== Danio rerio Calcineurin B homologous protein 1 (chp1) ==

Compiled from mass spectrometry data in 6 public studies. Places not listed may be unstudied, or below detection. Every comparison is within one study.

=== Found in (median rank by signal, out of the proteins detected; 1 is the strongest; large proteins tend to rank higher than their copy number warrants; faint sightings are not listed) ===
- endothelial cells: #820 of 2000 (1 study)
- ventricle: #1800 of 5000 (1 study)
- sperm: #1800 of 4700 (1 study)
- atrium: #2000 of 5300 (1 study)
- PAC2 cells: #2900 of 6400 (1 study)
- larval trunk: #3000 of 5700 (1 study)
- liver: #3100 of 5200 (1 study)